# Solanum lycopersicum PR1B1 (Pathogenesis-related leaf protein 6) [P04284]

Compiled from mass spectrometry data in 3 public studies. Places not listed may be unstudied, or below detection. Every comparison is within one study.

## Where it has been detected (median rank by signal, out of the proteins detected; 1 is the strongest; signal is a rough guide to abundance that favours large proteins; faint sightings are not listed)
xylem sap | #36 of 300 (1 study)
leaf | #180 of 2100 (1 study)
xylem sap (Solanum lycopersicum with Fusarium oxysporum) | #120 of 360 (1 study)

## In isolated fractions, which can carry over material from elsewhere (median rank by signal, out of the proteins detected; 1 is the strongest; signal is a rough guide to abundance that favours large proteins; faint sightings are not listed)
leaf, apoplast | #11 of 520 (1 study)

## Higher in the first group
Fo47 plus Fusarium oxysporum f.sp. lycopersici co-inoculation vs mock, in xylem sap of susceptible C32 tomato plants: 7.8x (n=4)
Fusarium oxysporum f.sp. lycopersici vs mock, in xylem sap of susceptible C32 tomato plants: 210x (n=4)